## Plasmodium falciparum PF3D7_0526800, Uncharacterized protein

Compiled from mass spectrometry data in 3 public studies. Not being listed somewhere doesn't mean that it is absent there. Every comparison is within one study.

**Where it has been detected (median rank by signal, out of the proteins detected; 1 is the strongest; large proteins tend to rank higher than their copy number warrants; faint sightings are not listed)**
* gametocytes; #1800 of 4300 (1 study)
* cultured cells; #2400 of 3800 (2 studies)

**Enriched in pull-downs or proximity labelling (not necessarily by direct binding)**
* GFP-trap pull-downs from nuclear extract of mixed-stage asexual Plasmodium falciparum 3D7 parasites | BDP1-GFP pull-down vs control beads | 4× (n=4)